**Sus scrofa ZFR – Zinc finger RNA binding protein**

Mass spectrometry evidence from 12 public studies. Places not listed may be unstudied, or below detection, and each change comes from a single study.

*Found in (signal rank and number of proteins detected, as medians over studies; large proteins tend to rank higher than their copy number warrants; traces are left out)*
• pancreatic ductal organoids — no. 970 of 8300 (1 study)
• ileum — no. 1300 of 3300 (1 study)
• proximal colon — no. 1400 of 3500 (1 study)
• cecum — no. 1700 of 3500 (1 study)
• duodenum — no. 1900 of 3500 (1 study)
• jejunum — no. 1900 of 3500 (1 study)
• liver — no. 2500 of 5600 (1 study)
• granulosa cells — no. 2000 of 3100 (1 study)
• endometrium — no. 2800 of 5100 (1 study)
• pancreas — no. 3400 of 6500 (2 studies, 3200 to 3500)
• right atrium — no. 3100 of 5200 (1 study)
• lung — no. 3400 of 6100 (1 study)
• pituitary gland — no. 3500 of 6400 (1 study)
• left ventricle — no. 3200 of 5000 (1 study)
• left atrium — no. 3300 of 5200 (1 study)
• lung — no. 3200 of 4600 (1 study)
• right ventricle — no. 3300 of 5000 (1 study)

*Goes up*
• 6 months vs 0 months old, large-body Lijiang pigs — longissimus dorsi muscle of large-body Lijiang pigs — 1.9-fold (n=3)